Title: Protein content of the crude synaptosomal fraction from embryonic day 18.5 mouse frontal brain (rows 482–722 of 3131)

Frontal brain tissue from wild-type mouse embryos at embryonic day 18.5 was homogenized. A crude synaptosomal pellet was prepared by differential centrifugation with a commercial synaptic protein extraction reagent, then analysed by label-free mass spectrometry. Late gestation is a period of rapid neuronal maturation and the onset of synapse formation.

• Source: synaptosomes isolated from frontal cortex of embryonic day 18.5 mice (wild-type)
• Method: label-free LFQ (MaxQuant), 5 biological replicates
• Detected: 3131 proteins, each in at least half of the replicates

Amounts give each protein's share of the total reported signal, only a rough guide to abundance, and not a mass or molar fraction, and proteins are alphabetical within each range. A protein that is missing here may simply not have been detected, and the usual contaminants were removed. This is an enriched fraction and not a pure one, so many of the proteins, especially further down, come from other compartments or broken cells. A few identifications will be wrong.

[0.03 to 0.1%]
• Acaa1a/Acaa1b (3-ketoacyl-CoA thiolase A, peroxisomal)
• Acaa2 (3-ketoacyl-CoA thiolase, mitochondrial)
• Actr2 (Actin-related protein 2)
• Afap1 (Actin filament-associated protein 1)
• Ahcy (Adenosylhomocysteinase)
• Ahnak (AHNAK nucleoprotein)
• Aifm1 (Apoptosis-inducing factor 1, mitochondrial)
• Aldh5a1 (Succinate-semialdehyde dehydrogenase, mitochondrial)
• Anp32e (Acidic leucine-rich nuclear phosphoprotein 32 family member E)
• Anxa2 (Annexin A2)
• Ap2a2 (AP-2 complex subunit alpha-2)
• Armc10 (Armadillo repeat-containing protein 10)
• Armh3 (Armadillo-like helical domain-containing protein 3)
• Atad1 (Outer mitochondrial transmembrane helix translocase)
• Atp2b1 (Plasma membrane calcium-transporting ATPase 1)
• Atp5f1d (ATP synthase F(1) complex subunit delta, mitochondrial)
• Atp5mk (ATP synthase F(0) complex subunit k, mitochondrial)
• Atp6v0a1 (V-type proton ATPase 116 kDa subunit a 1)
• Atp6v1e1 (V-type proton ATPase subunit E 1)
• Atp6v1h (V-type proton ATPase subunit H)
• Atxn10 (Ataxin-10)
• Bckdha (2-oxoisovalerate dehydrogenase subunit alpha, mitochondrial)
• Blmh (Bleomycin hydrolase)
• Btf3l4 (Transcription factor BTF3 homolog 4)
• Capza2 (F-actin-capping protein subunit alpha-2)
• Cend1 (Cell cycle exit and neuronal differentiation protein 1)
• Chl1 (Neural cell adhesion molecule L1-like protein)
• Ckap4 (Cytoskeleton-associated protein 4)
• Ckap5 (Cytoskeleton-associated protein 5)
• Ckmt1 (Creatine kinase U-type, mitochondrial)
• Cnn3 (Calponin-3)
• Cntn2 (Contactin-2)
• Coro1a (Coronin-1A)
• Dbi (Acyl-CoA-binding protein)
• Dctn2 (Dynactin subunit 2)
• Ddost (Dolichyl-diphosphooligosaccharide--protein glycosyltransferase 48 kDa subunit)
• Ddx17 (Probable ATP-dependent RNA helicase DDX17)
• Ddx39b (Spliceosome RNA helicase Ddx39b)
• Dlst (Dihydrolipoyllysine-residue succinyltransferase component of 2-oxoglutarate dehydrogenase complex, mitochondrial)
• Dnajc5 (DnaJ homolog subfamily C member 5)
• Dpysl4 (Dihydropyrimidinase-related protein 4)
• Dynlt1 (Dynein light chain Tctex-type 1)
• Eef1a2 (Elongation factor 1-alpha 2)
• Efnb1 (Ephrin-B1)
• Elavl3 (ELAV-like protein 3)
• Elavl4 (ELAV-like protein 4)
• Erlin2 (Erlin-2)
• Etfb (Electron transfer flavoprotein subunit beta)
• Farp1 (FERM, ARHGEF and pleckstrin domain-containing protein 1)
• Fkbp4 (Peptidyl-prolyl cis-trans isomerase FKBP4)
• Flna (Filamin-A)
• Ganab (Neutral alpha-glucosidase AB)
• Glod4 (Glyoxalase domain-containing protein 4)
• Glrx3 (Glutaredoxin-3)
• Gnao1 (Guanine nucleotide-binding protein G(o) subunit alpha)
• Gpc2 (Glypican-2)
• Hacd3 (Very-long-chain (3R)-3-hydroxyacyl-CoA dehydratase 3)
• Hadhb (Trifunctional enzyme subunit beta, mitochondrial)
• Hmgb3 (High mobility group protein B3)
• Hsph1 (Heat shock protein 105 kDa)
• Hyou1 (Hypoxia up-regulated protein 1)
• Idh3g (Isocitrate dehydrogenase [NAD] subunit gamma 1, mitochondrial)
• Ilf2 (Interleukin enhancer-binding factor 2)
• Jpt1 (Jupiter microtubule associated homolog 1)
• Kctd12 (BTB/POZ domain-containing protein KCTD12)
• Khdrbs1 (KH domain-containing, RNA-binding, signal transduction-associated protein 1)
• Lamtor3 (Ragulator complex protein LAMTOR3)
• Lap3 (Cytosol aminopeptidase)
• Lin7c (Protein lin-7 homolog C)
• Lsm14b (Protein LSM14 homolog B)
• Manf (Mesencephalic astrocyte-derived neurotrophic factor)
• Map4 (Microtubule-associated protein 4)
• Mpst (3-mercaptopyruvate sulfurtransferase)
• Mtch1 (Mitochondrial carrier homolog 1)
• Mthfd1 (C-1-tetrahydrofolate synthase, cytoplasmic)
• Mtx2 (Metaxin-2)
• Myo5a (Unconventional myosin-Va)
• Nap1l4 (Nucleosome assembly protein 1-like 4)
• Naxe (NAD(P)H-hydrate epimerase)
• Ncam1 (Neural cell adhesion molecule 1)
• Ndufa11 (NADH dehydrogenase [ubiquinone] 1 alpha subcomplex subunit 11)
• Ndufa13 (NADH dehydrogenase [ubiquinone] 1 alpha subcomplex subunit 13)
• Ndufa2 (NADH dehydrogenase [ubiquinone] 1 alpha subcomplex subunit 2)
• Ndufa9 (NADH dehydrogenase [ubiquinone] 1 alpha subcomplex subunit 9, mitochondrial)
• Ndufb10 (NADH dehydrogenase [ubiquinone] 1 beta subcomplex subunit 10)
• Ndufs4 (NADH dehydrogenase [ubiquinone] iron-sulfur protein 4, mitochondrial)
• Ndufs5 (NADH dehydrogenase [ubiquinone] iron-sulfur protein 5)
• Ndufs7 (NADH dehydrogenase [ubiquinone] iron-sulfur protein 7, mitochondrial)
• Ndufv2 (NADH dehydrogenase [ubiquinone] flavoprotein 2, mitochondrial)
• Nln (Neurolysin, mitochondrial)
• Npepps (Puromycin-sensitive aminopeptidase)
• Nsfl1c (NSFL1 cofactor p47)
• Oat (Ornithine aminotransferase, mitochondrial)
• Pck2 (Phosphoenolpyruvate carboxykinase [GTP], mitochondrial)
• Plxnb2 (Plexin-B2)
• Ppp1cc (Serine/threonine-protein phosphatase PP1-gamma catalytic subunit)
• Ppp2ca (Serine/threonine-protein phosphatase 2A catalytic subunit alpha isoform)
• Ppp3ca (Protein phosphatase 3 catalytic subunit alpha)
• Prkcsh (Glucosidase 2 subunit beta)
• Psma2 (Proteasome subunit alpha type-2)
• Psmb2 (Proteasome subunit beta type-2)
• Psmb7 (Proteasome subunit beta type-7)
• Psmd2 (26S proteasome non-ATPase regulatory subunit 2)
• Psmd4 (26S proteasome non-ATPase regulatory subunit 4)
• Pspc1 (Paraspeckle component 1)
• Ptprz1 (Receptor-type tyrosine-protein phosphatase zeta)
• Puf60 (Poly(U)-binding-splicing factor PUF60)
• Rab10 (Ras-related protein Rab-10)
• Rab18 (Ras-related protein Rab-18)
• Rpl35 (Large ribosomal subunit protein uL29)
• Rps15 (Small ribosomal subunit protein uS19)
• Rps29 (Small ribosomal subunit protein uS14)
• Rtcb (RNA-splicing ligase RtcB homolog)
• Rtn1 (Reticulon-1)
• Sars1 (Serine--tRNA ligase, cytoplasmic)
• Scarb2 (Lysosome membrane protein 2)
• Scp2 (Sterol carrier protein 2)
• Septin9 (Septin-9)
• Shmt2 (Serine hydroxymethyltransferase, mitochondrial)
• Slc25a22 (Mitochondrial glutamate carrier 1)
• Snca (Alpha-synuclein)
• Snd1 (Staphylococcal nuclease domain-containing protein 1)
• Snrpd3 (Small nuclear ribonucleoprotein Sm D3)
• Srsf2 (Serine/arginine-rich splicing factor 2)
• Stx7 (Syntaxin-7)
• Sub1 (Activated RNA polymerase II transcriptional coactivator p15)
• Sucla2 (Succinate--CoA ligase [ADP-forming] subunit beta, mitochondrial)
• Syn1 (Synapsin-1)
• Tardbp (TAR DNA-binding protein 43)
• Thy1 (Thy-1 membrane glycoprotein)
• Tmed9 (Transmembrane emp24 domain-containing protein 9)
• Tmx1 (Thioredoxin-related transmembrane protein 1)
• Tnc (Tenascin)
• Tomm70 (Mitochondrial import receptor subunit TOM70)
• Txnl1 (Thioredoxin-like protein 1)
• U2af2 (Splicing factor U2AF 65 kDa subunit)
• Ubqln2 (Ubiquilin-2)
• Vars1 (Valine--tRNA ligase)
• Vasp (Vasodilator-stimulated phosphoprotein)
• Vti1b (Vesicle transport through interaction with t-SNAREs homolog 1B)
• Wdr1 (WD repeat-containing protein 1)
• Ythdf2 (YTH domain-containing family protein 2)

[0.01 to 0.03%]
• Acad9 (Complex I assembly factor ACAD9, mitochondrial)
• Acox1 (Peroxisomal acyl-coenzyme A oxidase 1)
• Add2 (Beta-adducin)
• Agfg1 (Arf-GAP domain and FG repeat-containing protein 1)
• Ak2 (Adenylate kinase 2, mitochondrial)
• Aldh1l1 (Cytosolic 10-formyltetrahydrofolate dehydrogenase)
• Ap1b1 (AP-1 complex subunit beta-1)
• Arpc2 (Actin-related protein 2/3 complex subunit 2)
• Atp1b3 (Sodium/potassium-transporting ATPase subunit beta-3)
• Atp6v1g1 (V-type proton ATPase subunit G 1)
• Bsg (Basigin)
• Cadm4 (Cell adhesion molecule 4)
• Carhsp1 (Calcium-regulated heat stable protein 1)
• Casp3 (Caspase-3)
• Chchd3 (MICOS complex subunit Mic19)
• Chchd6 (MICOS complex subunit Mic25)
• Chmp4b (Charged multivesicular body protein 4b)
• Cnpy2 (Protein canopy homolog 2)
• Csnk2a1 (Casein kinase II subunit alpha)
• Cstb (Cystatin-B)
• Ctnnd1 (Catenin delta-1)
• Ctsd (Cathepsin D)
• Dhx15 (ATP-dependent RNA helicase DHX15)
• Dnaja1 (DnaJ homolog subfamily A member 1)
• Dync1li1 (Cytoplasmic dynein 1 light intermediate chain 1)
• Efnb2 (Ephrin-B2)
• Eif1/Eif1b (Eukaryotic translation initiation factor 1)
• Eif2a (Eukaryotic translation initiation factor 2A)
• Eif3b (Eukaryotic translation initiation factor 3 subunit B)
• Eif4e (Eukaryotic translation initiation factor 4E)
• Eif4g1 (Eukaryotic translation initiation factor 4 gamma 1)
• Eprs1 (Bifunctional glutamate/proline--tRNA ligase)
• Erp44 (Endoplasmic reticulum resident protein 44)
• Esd (S-formylglutathione hydrolase)
• Farsb (Phenylalanine--tRNA ligase beta subunit)
• Fkbp8 (Peptidyl-prolyl cis-trans isomerase FKBP8)
• Fubp1 (Far upstream element-binding protein 1)
• Gdpd1 (Lysophospholipase D GDPD1)
• Get3 (ATPase GET3)
• Glg1 (Golgi apparatus protein 1)
• Gls (Glutaminase kidney isoform, mitochondrial)
• H2az2/H2az1 (Histone H2A.V)
• Hnrnpf (Heterogeneous nuclear ribonucleoprotein F)
• Hnrnpr (Heterogeneous nuclear ribonucleoprotein Q)
• Hp1bp3 (Heterochromatin protein 1-binding protein 3)
• Itgb6 (Integrin beta-6)
• Khsrp (Far upstream element-binding protein 2)
• Kif5c (Kinesin heavy chain isoform 5C)
• Lmnb1 (Lamin-B1)
• Lonp1 (Lon protease homolog, mitochondrial)
• Lrpprc (Leucine-rich PPR motif-containing protein, mitochondrial)
• Lrrc4b (Leucine-rich repeat-containing protein 4B)
• Lrrfip1 (Leucine rich repeat (in FLII) interacting protein 1)
• Macf1 (Microtubule-actin cross-linking factor 1, isoforms 1/2/3/4)
• Mapk1 (Mitogen-activated protein kinase 1)
• Mapre2 (Microtubule-associated protein RP/EB family member 2)
• Marchf5 (E3 ubiquitin-protein ligase MARCHF5)
• Myo1b (Unconventional myosin-Ib)
• Ndufs6 (NADH dehydrogenase [ubiquinone] iron-sulfur protein 6, mitochondrial)
• Nefm (Neurofilament medium polypeptide)
• Nipsnap2 (Protein NipSnap homolog 2)
• Npc2 (NPC intracellular cholesterol transporter 2)
• Nsg2 (Neuronal vesicle trafficking-associated protein 2)
• Ntrk2 (BDNF/NT-3 growth factors receptor)
• Nudc (Nuclear migration protein nudC)
• Opa1 (Dynamin-like GTPase OPA1, mitochondrial)
• Otub1 (Ubiquitin thioesterase OTUB1)
• Paics (Bifunctional phosphoribosylaminoimidazole carboxylase/phosphoribosylaminoimidazole succinocarboxamide synthetase)
• Pcmt1 (Protein-L-isoaspartate(D-aspartate) O-methyltransferase)
• Pgd (6-phosphogluconate dehydrogenase, decarboxylating)
• Plppr3 (Phospholipid phosphatase-related protein type 3)
• Plxna2 (Plexin-A2)
• Ppa1 (Inorganic pyrophosphatase)
• Prpf19 (Pre-mRNA-processing factor 19)
• Psmc1 (26S proteasome regulatory subunit 4)
• Psmc4 (26S proteasome regulatory subunit 6B)
• Psmd1 (26S proteasome non-ATPase regulatory subunit 1)
• Psmd11 (26S proteasome non-ATPase regulatory subunit 11)
• Ptpn23 (Tyrosine-protein phosphatase non-receptor type 23)
• Pygb (Glycogen phosphorylase, brain form)
• Rpl37a (Large ribosomal subunit protein eL43)
• Rps27l (Small ribosomal subunit protein eS27-like)
• Slc25a1 (Tricarboxylate transport protein, mitochondrial)
• Srsf1 (Serine/arginine-rich splicing factor 1)
• Stmn2 (Stathmin-2)
• Stx1a (Syntaxin-1A)
• Tmed7 (Transmembrane emp24 domain-containing protein 7)
• Tomm40 (Mitochondrial import receptor subunit TOM40 homolog)
• Top1 (DNA topoisomerase 1)
• Trim2 (Tripartite motif-containing protein 2)
• Txnrd1 (Thioredoxin reductase 1, cytoplasmic)
• Ube2v1 (Ubiquitin-conjugating enzyme E2 variant 1)
• Ubfd1 (Ubiquitin domain-containing protein UBFD1)
• Ufm1 (Ubiquitin-fold modifier 1)
• Usp47 (Ubiquitin carboxyl-terminal hydrolase 47)
• Vamp2 (Vesicle-associated membrane protein 2)
• Vat1 (Synaptic vesicle membrane protein VAT-1 homolog)
• Vps29 (Vacuolar protein sorting-associated protein 29)
• Wasf1 (Actin-binding protein WASF1)